# LBR, Delta(14)-sterol reductase LBR, Gallus gallus

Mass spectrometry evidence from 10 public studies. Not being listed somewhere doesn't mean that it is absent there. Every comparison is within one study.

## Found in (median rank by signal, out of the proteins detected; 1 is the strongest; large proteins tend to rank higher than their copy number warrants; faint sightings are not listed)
  chondrogenic micromass culture [rank 430 of 5900 (1 study)]
  bursa of Fabricius (Gallus gallus with Reticuloendotheliosis virus) [rank 760 of 5600 (1 study)]
  DT40 cells [rank 870 of 5100 (2 studies, 510 to 1200)]
  midbrain [rank 1400 of 5800 (1 study)]
  liver [rank 1400 of 5300 (1 study)]
  brain [rank 1900 of 6300 (1 study)]
  embryonic fibroblasts [rank 1300 of 2300 (1 study)]

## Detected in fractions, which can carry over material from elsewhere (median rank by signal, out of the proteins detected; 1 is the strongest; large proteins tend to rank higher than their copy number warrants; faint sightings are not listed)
  DT40 cells, chromatin [rank 110 of 4200 (1 study)]
  cultured cells, chromosome scaffold [rank 42 of 300 (1 study)]

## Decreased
  day 15 vs day 1 of chondrogenic culture, in chondrogenic micromass cultures from chicken embryonic limb bud chondroprogenitor cells: 1.6× (n=3)

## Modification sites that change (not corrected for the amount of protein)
  S73 phosphorylation (F6UZR6): cold storage at 16 °C for 1 day vs fresh, in chicken embryos (blastoderm): 1.4× lower (n=3)
  S73 phosphorylation (F6UZR6): diapause (cold storage at 16 °C for about a week) vs fresh, in chicken embryos (blastoderm): 1.9× lower (n=3)
  S73 phosphorylation (F6UZR6): 4 h incubation at 37.8 °C vs diapause, in chicken embryos (blastoderm): 2.6× higher (n=3)